**LDBPK_281330 FHA domain-containing protein, Leishmania donovani**

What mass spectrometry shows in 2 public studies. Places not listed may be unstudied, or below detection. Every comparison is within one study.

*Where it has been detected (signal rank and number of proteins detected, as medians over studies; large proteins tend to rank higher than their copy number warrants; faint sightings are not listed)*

  cultured cells — rank 1500 of 5800 (2 studies, 1400 to 1700)
  axenic amastigotes — rank 1200 of 2500 (1 study)

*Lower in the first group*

  Leishmania donovani spermidine synthase deletion (del-spdsyn) promastigotes; 48 h spermidine starvation vs spermidine-supplemented 0 h: 1.3x (n=3)